# Danio rerio Protein ABHD14A (abhd14a)

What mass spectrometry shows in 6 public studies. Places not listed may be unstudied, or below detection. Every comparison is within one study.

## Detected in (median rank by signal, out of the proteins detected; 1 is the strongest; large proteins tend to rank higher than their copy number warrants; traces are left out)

retina: #370 of 1300 (1 study)
embryo: #2100 of 5700 (2 studies, 780 to 3300)
sperm: #3100 of 4700 (1 study)
PAC2 cells: #3800 of 6400 (1 study)
liver: #3600 of 5200 (1 study)

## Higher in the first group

day 28 (late stationary phase) vs day 4 (early exponential phase) [zebrafish PAC2 embryonic cell line cultured cells]: 1.7-fold (n=3)